# Rattus norvegicus Fndc1, Fibronectin type III domain-containing protein 1

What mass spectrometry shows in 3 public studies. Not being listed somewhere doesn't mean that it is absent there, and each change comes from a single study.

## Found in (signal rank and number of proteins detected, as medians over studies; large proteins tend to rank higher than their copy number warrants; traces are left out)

  bone marrow mesenchymal stromal cells | #3500 of 7300 (1 study)

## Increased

  hearts of young Sprague-Dawley rats, males and females pooled | doxorubicin vs saline | 2.1× (n=6)

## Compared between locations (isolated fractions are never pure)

  femoral bone tissue of rats | defect callus with scaffold vs contralateral bone, diabetic rats, 21 days | 1.9× higher (n=4)